== Proteome response of Gluconacetobacter diazotrophicus PAL5 to 3.5 mM zinc chloride [1-146 of 292] ==

Zinc is an essential cofactor, but in excess it displaces other metals from proteins, disturbs iron–sulfur clusters and causes oxidative and protein-folding stress. Cultures of the plant growth-promoting bacterium Gluconacetobacter diazotrophicus PAL5 were exposed to 3.5 mM ZnCl2 for 12 hours and compared with unexposed cultures.

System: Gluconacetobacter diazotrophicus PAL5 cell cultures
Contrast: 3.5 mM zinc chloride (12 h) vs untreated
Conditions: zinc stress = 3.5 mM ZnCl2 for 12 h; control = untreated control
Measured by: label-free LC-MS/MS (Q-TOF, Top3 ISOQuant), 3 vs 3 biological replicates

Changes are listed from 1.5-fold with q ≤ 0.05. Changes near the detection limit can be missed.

Of 692 proteins tested, 152 were higher and 140 lower in “zinc stress” than in “control”.

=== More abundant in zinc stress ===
Heat shock protein Hsp20 (GDI1729) [A9HHR8]: 29×, 3/3 agree; Gluconokinase (GDI3115) [A9HSC5]: 7.3×, 3/3 agree; Phosphomethylpyrimidine synthase (thiC) [A9H8N9]: 6.9×, 3/3 agree; L-idonate 5-dehydrogenase (idnD) [A9HDU6]: 4.7×, 3/3 agree; Chaperone clpB (GDI1642) [A9HH31]: 4.6×, 3/3 agree; ROS/MUCR transcriptional regulator protein (GDI1397) [A9HFC1]: 4.4×, 3/3 agree; GTP-binding protein TypA/BipA (typA) [A9H9C1]: 4.4×, 3/3 agree; Putative transcriptional regulator protein (mucR) [A9H0C0]: 4.4×, 3/3 agree; Elongation factor G (fusA) [A9HS02]: 4.4×, 3/3 agree; Glycine dehydrogenase (decarboxylating) (gcvP) [A9HM48]: 4.3×, 3/3 agree; Conserved protein (GDI3077) [A9HS32]: 3.9×, 3/3 agree; Aspartate--tRNA(Asp/Asn) ligase (aspS) [A9HLJ4]: 3.8×, 3/3 agree; DUF192 domain-containing protein (GDI0949) [A9HC33]: 3.8×, 3/3 agree; Chaperone SurA (surA) [A9H1L4]: 3.6×, 3/3 agree; Rap1a immunity protein domain-containing protein (GDI1958) [A9HJF8]: 3.6×, 3/3 agree; Polyribonucleotide nucleotidyltransferase (pnp) [A9HF35]: 3.5×, 3/3 agree.
Carbamoyl-phosphate synthase large chain (carB) [A9H1P7]: 3.5×, 3/3 agree; Putative 2-nitropropane dioxygenase (GDI1910) [A9HJ45]: 3.4×, 3/3 agree; Peroxidase (GDI2651) [A9HPI6]: 3.4×, 3/3 agree; Peptidyl-prolyl cis-trans isomerase (ppi) [A9HM70]: 3.4×, 3/3 agree; Large ribosomal subunit protein uL11 (rplK) [A9H3T4]: 3.4×, 3/3 agree; Protein GrpE (grpE) [A9HEA5]: 3.4×, 3/3 agree; Malate dehydrogenase (Oxaloacetate-decarboxylating) (NADP(+)) (mod1) [A9HH05]: 3.3×, 3/3 agree; 4-hydroxy-3-methylbut-2-enyl diphosphate reductase (ispH) [A9HS93]: 3.3×, 3/3 agree; Acetyltransferase component of pyruvate dehydrogenase complex (pdhC) [A9HJB2]: 3.2×, 3/3 agree; Arginine--tRNA ligase (argS) [A9HLH8]: 3.2×, 3/3 agree; Succinate dehydrogenase iron-sulfur subunit (sdhB) [A9HFD5]: 3.2×, 3/3 agree; Conserved protein (GDI3052) [A9HRX3]: 3.1×, 3/3 agree; Oxidoreductase (Aldo/keto reductase) protein (GDI0457) [A9H614]: 3×, 3/3 agree; Transcription termination/antitermination protein NusA (nusA) [A9HF12]: 3×, 3/3 agree; Large ribosomal subunit protein uL14 (rplN) [A9H3N4]: 2.9×, 3/3 agree; Invasion associated locus B family protein (GDI3509) [A9H4L3]: 2.9×, 3/3 agree.
Adenosylhomocysteinase (ahcY) [A9HFJ7]: 2.9×, 3/3 agree; Acetoin reductase (budA) [A9HPB2]: 2.9×, 3/3 agree; 4-hydroxy-3-methylbut-2-en-1-yl diphosphate synthase (flavodoxin) (ispG) [A9HJ48]: 2.8×, 3/3 agree; Putative 3-oxoacyl-[acyl-carrier-protein] reductase (GDI0231) [A9H2M9]: 2.8×, 3/3 agree; Putative chemotaxis protein cheA (cheA) [A9HHF0]: 2.8×, 3/3 agree; Aconitate hydratase (acnA) [A9HEZ2]: 2.8×, 3/3 agree; Leucine--tRNA ligase (leuS) [A9HMQ5]: 2.8×, 3/3 agree; Putative endoribonuclease protein (GDI2454) [A9HN59]: 2.7×, 3/3 agree; Putative membrane protein (GDI0720) [A9HAA2]: 2.7×, 3/3 agree; Transaldolase (tal) [A9H320]: 2.7×, 3/3 agree; Nucleoid-associated protein GDI3467/Gdia_2910 (GDI3467) [A9H481]: 2.7×, 3/3 agree; Large ribosomal subunit protein uL15 (rplO) [A9H3K5]: 2.7×, 3/3 agree; FeS assembly protein SufB (GDI3059) [A9HRY9]: 2.6×, 3/3 agree; Pyruvate dehydrogenase E1 component subunit beta (pdhB) [A9HJA9]: 2.6×, 3/3 agree; Putative transcriptional Regulator (GDI1401) [A9HFD0]: 2.6×, 3/3 agree; ATP synthase subunit delta (atpH) [A9H9A1]: 2.6×, 3/3 agree.
ATP-dependent Clp protease proteolytic subunit (clp) [A9HRV4]: 2.6×, 3/3 agree; Probable cytosol aminopeptidase (pepA) [A9H1J4]: 2.6×, 3/3 agree; 2,3,4,5-tetrahydropyridine-2,6-dicarboxylate N-succinyltransferase (dapD) [A9HKR5]: 2.6×, 3/3 agree; ABC transporter ATP-binding protein (GDI3490) [A9H4G2]: 2.5×, 3/3 agree; 2-nitropropane dioxygenase (GDI1372) [A9HF38]: 2.5×, 3/3 agree; Adenylyl-sulfate kinase (cysC) [A9H0W3]: 2.5×, 3/3 agree; Chemoreceptor mcpA (Methyl-accepting chemotaxis protein) (mcpA) [A9HHE0]: 2.5×, 3/3 agree; D-2-hydroxyacid dehydrogensase (GDI1197) [A9HDT4]: 2.5×, 3/3 agree; Transcription termination factor Rho (rho) [A9HE94]: 2.5×, 3/3 agree; Phosphate acyltransferase (plsX) [A9HS30]: 2.5×, 3/3 agree; dTDP-glucose 4,6-dehydratase (rffG) [A9H3I5]: 2.4×, 3/3 agree; Probable malate:quinone oxidoreductase (mqo) [A9HKZ6]: 2.4×, 3/3 agree; D-3-phosphoglycerate dehydrogenase (serA) [A9HIU7]: 2.4×, 3/3 agree; NADH-quinone oxidoreductase (nouG) [A9HRT3]: 2.4×, 3/3 agree; Uncharacterized protein (GDI1387) [A9HF96]: 2.4×, 3/3 agree; ATP synthase subunit beta (atpD) [A9H9A8]: 2.4×, 3/3 agree.
Small ribosomal subunit protein uS19 (rpsS) [A9H3Q2]: 2.3×, 3/3 agree; Hopanoid biosynthesis associated radical SAM protein HpnH (GDI0722) [A9HAA5]: 2.2×, 3/3 agree; Large ribosomal subunit protein uL6 (rplF) [A9H3L8]: 2.2×, 3/3 agree; Luciferase-like monooxygenase (GDI3105) [A9HSA0]: 2.2×, 3/3 agree; Electron transfer flavoprotein-ubiquinone oxidoreductase (etfD) [A9HEE4]: 2.2×, 3/3 agree; Thioredoxin (trxA) [A9HA92]: 2.1×, 3/3 agree.

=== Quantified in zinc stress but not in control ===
Elongation factor P (efp) [A9H6E1]: 3/3 replicates; Putative type I secretion outer membrane protein, TolC (GDI1515) [A9HG75]: 3/3 replicates; Heat shock protein Hsp20 (GDI1067) [A9HCX4]: 3/3 replicates; Lipoyl synthase (lipA) [A9HJB7]: 3/3 replicates; Uncharacterized protein (GDI0636) [A9H8V7]: 3/3 replicates.

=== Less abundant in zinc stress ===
Small ribosomal subunit protein uS5 (rpsE) [A9H3L2]: 16×, 3/3 agree; Putative tonB-dependent receptor protein (GDI3718) [A9H7M7]: 8×, 3/3 agree; Putative TonB-dependent receptor (GDI2521) [A9HNM4]: 6.6×, 3/3 agree; Phosphoadenosine phosphosulfate reductase (cysD) [A9H0V9]: 5.3×, 3/3 agree; Putative tTnB-dependent receptor (TonB) [A9HH16]: 5×, 2/2 agree; Large ribosomal subunit protein uL16 (rplP) [A9H3P2]: 4.5×, 3/3 agree; Putative TonB-dependent receptor (GDI3713) [A9H7L3]: 4×, 3/3 agree; Periplasmic binding protein domain-containing protein (GDI2629) [A9HPC7]: 4×, 3/3 agree; Putative fumarylacetoacetate (FAA) hydrolase protein (GDI0995) [A9HCF1]: 3.9×, 3/3 agree; Conserved protein (GDI1453) [A9HFQ7]: 3.7×, 3/3 agree; Alpha/beta hydrolase, chloride peroxidase (cpo) [A9H000]: 3.6×, 3/3 agree; Uncharacterized protein (GDI2958) [A9HRF9]: 3.6×, 3/3 agree; Choloylglycine hydrolase (GDI0213) [A9H2I4]: 3.5×, 3/3 agree; Conserved protein (GDI1373) [A9HF41]: 3.4×, 3/3 agree; Uncharacterized protein (GDI3518) [A9H4N6]: 3.2×, 3/3 agree; Putative auto-transporter adhesin head GIN domain-containing protein (GDI1976) [A9HJK6]: 3.1×, 3/3 agree.
Conseved protein (GDI0160) [A9H247]: 3.1×, 3/3 agree; Putative transcriptional regulator, rrf2 family (GDI3060) [A9HRZ0]: 3.1×, 3/3 agree; Periplasmic binding protein (GDI2062) [A9HK76]: 3×, 3/3 agree; Putative tonB-dependent receptor (GDI1338) [A9HEU6]: 3×, 3/3 agree; Methylamine dehydrogenase heavy chain (mauB) [A9H2X8]: 3×, 3/3 agree; Uncharacterized protein (GDI1820) [A9HIF7]: 2.9×, 3/3 agree; DUF2272 domain-containing protein (GDI0739) [A9HAF1]: 2.9×, 3/3 agree; Putative periplasmic binding proteins (GDI0354) [A9H577]: 2.8×, 3/3 agree; Lipoprotein (GDI3615) [A9H6W0]: 2.8×, 3/3 agree; Extracellular solute-binding protein family 1 (GDI2634) [A9HPE1]: 2.7×, 3/3 agree; Riboflavin biosynthesis protein (ribF) [A9H8G8]: 2.6×, 3/3 agree; Rieske (2Fe-2S) domain protein (GDI2177) [A9HL46]: 2.6×, 3/3 agree; Fucose operon fucU protein (fucU) [A9HPM0]: 2.6×, 3/3 agree; Enoyl-CoA hydratase/isomerase (GDI1243) [A9HE55]: 2.6×, 3/3 agree; Guanylate kinase (gmk) [A9HDA8]: 2.5×, 3/3 agree; Lipoprotein (GDI1460) [A9HFS9]: 2.5×, 3/3 agree.
Phosphoenolpyruvate carboxykinase (ATP) (pckA) [A9H8M9]: 2.4×, 3/3 agree; Polyphenol oxidase (GDI0931) [A9HBY8]: 2.4×, 3/3 agree; Putative conjugal transfer (GDI3879) [A9HSY7]: 2.4×, 3/3 agree; Prolyl 4-hydroxylase alpha subunit Fe(2+) 2OG dioxygenase domain-containing protein (GDI1412) [A9HFF6]: 2.4×, 3/3 agree; Sel1 domain protein repeat-containing protein (GDI1239) [A9HE44]: 2.4×, 3/3 agree; Riboflavin biosynthesis protein RibD (ribD) [A9HDG2]: 2.3×, 3/3 agree; Putative nitroreductase family protein (GDI0074) [A9GZY4]: 2.3×, 3/3 agree; Alkyl hydroperoxide reductase/ Thiol specific antioxidant/ Mal allergen (GDI1421) [A9HFH9]: 2.3×, 3/3 agree; Putative CinA-like (GDI1950) [A9HJD6]: 2.3×, 3/3 agree; Outer membrane protein assembly factor BamD (bamD) [A9H0L0]: 2.3×, 3/3 agree; Endoribonuclease L-PSP (GDI0909) [A9HBS7]: 2.3×, 3/3 agree; Putative two component response regulator (GDI1665) [A9HH92]: 2.2×, 3/3 agree; AB hydrolase-1 domain-containing protein (GDI3618) [A9H6W8]: 2.2×, 3/3 agree; NAD(P)H dehydrogenase (quinone) (GDI1484) [A9HFY5]: 2.2×, 3/3 agree; Putative TonB-dependent receptor (GDI1223) [A9HDZ9]: 2.1×, 3/3 agree; Conserved protein (GDI1277) [A9HEE1]: 2.1×, 3/3 agree.
Flagellar L-ring protein (flgH) [A9HHH1]: 2.1×, 3/3 agree; Uncharacterized protein (GDI2392) [A9HMQ3]: 2.1×, 3/3 agree; Coenzyme PQQ synthesis protein B (pqqB) [A9HEC4]: 2.1×, 3/3 agree; Conserved protein (GDI3103) [A9HS96]: 2.1×, 3/3 agree; Periplasmic serine endoprotease DegP-like (degP) [A9HBK9]: 2.1×, 3/3 agree; Molybdopterin binding domain (GDI2180) [A9HL54]: 2.1×, 3/3 agree; Putative polyketide synthase (GDI0146) [A9H221]: 2.1×, 3/3 agree; Aldo/keto reductase family (GDI1380) [A9HF59]: 2.1×, 3/3 agree; OmpA/MotB domain protein (GDI0041) [A9GZP4]: 2.1×, 3/3 agree; Putative dehydrogenase (GDI2784) [A9HQE8]: 2×, 3/3 agree; Amidinotransferase (GDI2523) [A9HNM6]: 2×, 3/3 agree; Putative extracellular solute-binding protein, PotD/PotF family (GDI1597) [A9HGR9]: 2×, 3/3 agree; 3-mercaptopyruvate sulfurtransferase (sseA) [A9HJI4]: 2×, 3/3 agree; Pyrrolo-quinoline quinone (GDI3260) [A9H134]: 2×, 3/3 agree; ABC transporter related (GDI2637) [A9HPE7]: 2×, 3/3 agree; Conserved protein (GDI0175) [A9H282]: 2×, 3/3 agree.
Putative membrane protein (GDI0529) [A9H806]: 2×, 3/3 agree; Phosphoglycolate phosphatase (gpH) [A9HI43]: 2×, 3/3 agree; DUF3108 domain-containing protein (GDI1775) [A9HI41]: 2×, 3/3 agree; YfdX protein (GDI1046) [A9HCT2]: 2×, 3/3 agree; Acetate kinase (ackA) [A9HGX6]: 2×, 3/3 agree; Chaperone protein dnaJ (dnaJ) [A9HAH3]: 2×, 3/3 agree.

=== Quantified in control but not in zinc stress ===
Uncharacterized protein (GDI3113) [A9HSC1]: 3/3 replicates.

Protein-quality-control machinery rises under zinc: a small heat shock protein of the Hsp20 family goes up most strongly, alongside ClpB, GrpE, SurA and GroES, and a second Hsp20 is detected only in treated cells. Several TonB-dependent receptors and periplasmic solute-binding proteins fall, which fits reduced import of metals and nutrients, while gluconokinase and L-idonate 5-dehydrogenase, which feed gluconate toward the pentose phosphate pathway, increase. A zinc dose this high is likely to slow growth, so some of the changes in ribosomal and biosynthetic proteins may reflect growth rate rather than specific zinc responses.